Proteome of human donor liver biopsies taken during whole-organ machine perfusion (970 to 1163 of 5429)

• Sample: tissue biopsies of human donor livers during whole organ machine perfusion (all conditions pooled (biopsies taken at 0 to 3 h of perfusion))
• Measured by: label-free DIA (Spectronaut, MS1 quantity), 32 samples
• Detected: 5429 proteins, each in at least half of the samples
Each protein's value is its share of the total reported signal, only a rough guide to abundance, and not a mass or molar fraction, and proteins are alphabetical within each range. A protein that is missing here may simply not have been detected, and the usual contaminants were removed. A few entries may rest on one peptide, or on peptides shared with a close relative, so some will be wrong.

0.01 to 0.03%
• A1CF, APOBEC1 complementation factor
• A2M, Alpha-2-macroglobulin
• AARS1, Alanine--tRNA ligase, cytoplasmic
• AARS2, Alanine--tRNA ligase, mitochondrial
• AARSD1, Alanyl-tRNA editing protein Aarsd1
• ABCA6, ATP-binding cassette sub-family A member 6
• ABCC3, ATP-binding cassette sub-family C member 3
• ACACB, Acetyl-CoA carboxylase 2
• ACSM4, Acyl-coenzyme A synthetase ACSM4, mitochondrial
• ACSM5, Acyl-coenzyme A synthetase ACSM5, mitochondrial
• ADAT2, tRNA-specific adenosine deaminase 2
• ADHFE1, Hydroxyacid-oxoacid transhydrogenase, mitochondrial
• AFG3L2, Mitochondrial inner membrane m-AAA protease component AFG3L2
• ALDOC, Fructose-bisphosphate aldolase C
• AMACR, Alpha-methylacyl-CoA racemase
• APEX1, DNA repair nuclease/redox regulator APEX1
• APOC1, Apolipoprotein C-I
• ARPC1B, Actin-related protein 2/3 complex subunit 1B
• ARSL, Arylsulfatase L
• ATP5F1D, ATP synthase F(1) complex subunit delta, mitochondrial
• ATP6V1B2, V-type proton ATPase subunit B, brain isoform
• B2M, Beta-2-microglobulin
• BPNT1, 3'(2'),5'-bisphosphate nucleotidase 1
• BSG, Basigin
• C10orf67, Uncharacterized protein C10orf67, mitochondrial
• C11orf54, Ester hydrolase C11orf54
• CARHSP1, Calcium-regulated heat-stable protein 1
• CD163, Scavenger receptor cysteine-rich type 1 protein M130
• CDC37, Hsp90 co-chaperone Cdc37
• CFH, Complement factor H
• CFL1, Cofilin-1
• CHGA, Chromogranin-A
• CLIC4, Chloride intracellular channel protein 4
• CMAS, N-acylneuraminate cytidylyltransferase
• COA3, Cytochrome c oxidase assembly factor 3 homolog, mitochondrial
• COL18A1, Collagen alpha-1(XVIII) chain
• CORO1C, Coronin-1C
• CPOX, Oxygen-dependent coproporphyrinogen-III oxidase, mitochondrial
• CYP2B6, Cytochrome P450 2B6
• CYP4F11, Cytochrome P450 4F11
• DDC, Aromatic-L-amino-acid decarboxylase
• DDX1, ATP-dependent RNA helicase DDX1
• DECR2, Peroxisomal 2,4-dienoyl-CoA reductase [(3E)-enoyl-CoA-producing]
• DLAT, Dihydrolipoyllysine-residue acetyltransferase component of pyruvate dehydrogenase complex, mitochondrial
• DNAJA2, DnaJ homolog subfamily A member 2
• DNAJB1, DnaJ homolog subfamily B member 1
• DNAJC3, DnaJ homolog subfamily C member 3
• DPP9, Dipeptidyl peptidase 9
• DYNC1H1, Cytoplasmic dynein 1 heavy chain 1
• EARS2, Nondiscriminating glutamyl-tRNA synthetase EARS2, mitochondrial
• ECI1, Enoyl-CoA delta isomerase 1, mitochondrial
• EDF1, Endothelial differentiation-related factor 1
• EEF1E1, Eukaryotic translation elongation factor 1 epsilon-1
• EHD1, EH domain-containing protein 1
• EHD3, EH domain-containing protein 3
• EIF2B5, Translation initiation factor eIF2B subunit epsilon
• EIF2S1, Eukaryotic translation initiation factor 2 subunit 1
• EIF3B, Eukaryotic translation initiation factor 3 subunit B
• EIF3C, Eukaryotic translation initiation factor 3 subunit C
• EIF3F, Eukaryotic translation initiation factor 3 subunit F
• EIF3G, Eukaryotic translation initiation factor 3 subunit G
• EIF3I, Eukaryotic translation initiation factor 3 subunit I
• EML2, Echinoderm microtubule-associated protein-like 2
• ESYT1, Extended synaptotagmin-1
• FAHD1, Oxaloacetate tautomerase FAHD1, mitochondrial
• FDXR, NADPH:adrenodoxin oxidoreductase, mitochondrial
• FKBP11, Peptidyl-prolyl cis-trans isomerase FKBP11
• FKBP3, Peptidyl-prolyl cis-trans isomerase FKBP3
• FKBP5, Peptidyl-prolyl cis-trans isomerase FKBP5
• FLAD1, FAD synthase
• GMPR2, GMP reductase 2
• GRPEL1, GrpE protein homolog 1, mitochondrial
• GSN, Gelsolin
• GSS, Glutathione synthetase
• HDHD3, Haloacid dehalogenase-like hydrolase domain-containing protein 3
• HNRNPD, Heterogeneous nuclear ribonucleoprotein D0
• HSPH1, Heat shock protein 105 kDa
• HTATIP2, Protein HTATIP2
• ICAM1, Intercellular adhesion molecule 1
• IGKV2-28/IGKV2D-29/IGKV2D-30/…, Immunoglobulin kappa variable 2-28
• ILF3, Interleukin enhancer-binding factor 3
• IMPDH2, Inosine-5'-monophosphate dehydrogenase 2
• KARS1, Lysine--tRNA ligase
• KMO, Kynurenine 3-monooxygenase
• KPNB1, Importin subunit beta-1
• LARS2, Leucine--tRNA ligase, mitochondrial
• LPCAT3, Lysophospholipid acyltransferase 5
• LUM, Lumican
• MACROH2A1, Core histone macro-H2A.1
• MAGT1, Dolichyl-diphosphooligosaccharide--protein glycosyltransferase subunit MAGT1
• MAL2, Protein MAL2
• MBL2, Mannose-binding protein C
• MESD, LRP chaperone MESD
• MGST2, Microsomal glutathione S-transferase 2
• MOV10, Helicase MOV-10
• MRPL13, Large ribosomal subunit protein uL13m
• MTDH, Protein LYRIC
• MYH10, Myosin-10
• MYO1C, Unconventional myosin-Ic
• NAGK, N-acetyl-D-glucosamine kinase
• NAGS, N-acetylglutamate synthase, mitochondrial
• NDRG2, Protein NDRG2
• NDUFA12, NADH dehydrogenase [ubiquinone] 1 alpha subcomplex subunit 12
• NDUFA6, NADH dehydrogenase [ubiquinone] 1 alpha subcomplex subunit 6
• NDUFAB1, Acyl carrier protein, mitochondrial
• NDUFB5, NADH dehydrogenase [ubiquinone] 1 beta subcomplex subunit 5, mitochondrial
• NDUFS5, NADH dehydrogenase [ubiquinone] iron-sulfur protein 5
• NDUFS7, NADH dehydrogenase [ubiquinone] iron-sulfur protein 7, mitochondrial
• NOMO1, BOS complex subunit NOMO1
• NPC2, NPC intracellular cholesterol transporter 2
• NPEPL1, Probable aminopeptidase NPEPL1
• NQO2, Ribosyldihydronicotinamide dehydrogenase [quinone]
• NSF, Vesicle-fusing ATPase
• OCIAD1, OCIA domain-containing protein 1
• OLA1, Obg-like ATPase 1
• OPLAH, 5-oxoprolinase
• PDHA1, Pyruvate dehydrogenase E1 component subunit alpha, somatic form, mitochondrial
• PGLS, 6-phosphogluconolactonase
• PGM3, Phosphoacetylglucosamine mutase
• PGM5, Phosphoglucomutase-like protein 5
• PGRMC1, Membrane-associated progesterone receptor component 1
• PMPCB, Mitochondrial-processing peptidase subunit beta
• PPM1F, Protein phosphatase 1F
• PPP1CB, Serine/threonine-protein phosphatase PP1-beta catalytic subunit
• PRDX4, Peroxiredoxin-4
• PRKAA1, 5'-AMP-activated protein kinase catalytic subunit alpha-1
• PRKAG1, 5'-AMP-activated protein kinase subunit gamma-1
• PRKDC, DNA-dependent protein kinase catalytic subunit
• PRPS1, Ribose-phosphate pyrophosphokinase 1
• PSMB4, Proteasome subunit beta type-4
• PSMB8, Proteasome subunit beta type-8
• PSMC6, 26S proteasome regulatory subunit 10B
• PSMD1, 26S proteasome non-ATPase regulatory subunit 1
• PSMD13, 26S proteasome non-ATPase regulatory subunit 13
• PSMD4, 26S proteasome non-ATPase regulatory subunit 4
• QARS1, Glutamine--tRNA ligase
• RAB1A, Ras-related protein Rab-1A
• RAB2A, Ras-related protein Rab-2A
• RAB6A, Ras-related protein Rab-6A
• RBBP9, Serine hydrolase RBBP9
• RPL26, Large ribosomal subunit protein uL24
• RPL32, Large ribosomal subunit protein eL32
• RPL34, Large ribosomal subunit protein eL34
• RPL36, Large ribosomal subunit protein eL36
• RPL37A, Large ribosomal subunit protein eL43
• RPS21, Small ribosomal subunit protein eS21
• RSU1, Ras suppressor protein 1
• SAA4, Serum amyloid A-4 protein
• SACM1L, Phosphatidylinositol-3-phosphatase SAC1
• SAMHD1, Deoxynucleoside triphosphate triphosphohydrolase SAMHD1
• SAT2, Thialysine N-epsilon-acetyltransferase
• SCARB1, Scavenger receptor class B member 1
• SCLY, Selenocysteine lyase
• SCO1, Protein SCO1 homolog, mitochondrial
• SCO2, Protein SCO2 homolog, mitochondrial
• SEC11A, Signal peptidase complex catalytic subunit SEC11A
• SEC22B, Vesicle-trafficking protein SEC22b
• SEC24C, Protein transport protein Sec24C
• SEC24D, Protein transport protein Sec24D
• SEPTIN11, Septin-11
• SEPTIN2, Septin-2
• SEPTIN9, Septin-9
• SLC37A4, Glucose-6-phosphate exchanger SLC37A4
• SLIRP, SRA stem-loop-interacting RNA-binding protein, mitochondrial
• SNTB1, Beta-1-syntrophin
• SNX3, Sorting nexin-3
• SPCS3, Signal peptidase complex subunit 3
• SRP72, Signal recognition particle subunit SRP72
• SRSF1, Serine/arginine-rich splicing factor 1
• SRSF3, Serine/arginine-rich splicing factor 3
• SSB, Lupus La protein
• STARD10, START domain-containing protein 10
• STOML2, Stomatin-like protein 2, mitochondrial
• STT3B, Dolichyl-diphosphooligosaccharide--protein glycosyltransferase subunit STT3B
• SULT1A2, Sulfotransferase 1A2
• TACO1, Translational activator of cytochrome c oxidase 1
• TAGLN2, Transgelin-2
• TFAM, Transcription factor A, mitochondrial
• TFG, Protein TFG
• THEM6, Protein THEM6
• TMCO1, Calcium load-activated calcium channel
• TMED7, Transmembrane emp24 domain-containing protein 7
• TMEM167A, Protein kish-A
• TNFAIP8L2, Tumor necrosis factor alpha-induced protein 8-like protein 2
• TOMM70, Mitochondrial import receptor subunit TOM70
• TPMT, Thiopurine S-methyltransferase
• TPP2, Tripeptidyl-peptidase 2
• TRIQK, Triple QxxK/R motif-containing protein
• TWF1, Twinfilin-1
• TXNRD2, Thioredoxin reductase 2, mitochondrial
• UGT1A3, UDP-glucuronosyltransferase 1A3
• VPS35, Vacuolar protein sorting-associated protein 35
• VTA1, Vacuolar protein sorting-associated protein VTA1 homolog
• YARS1, Tyrosine--tRNA ligase, cytoplasmic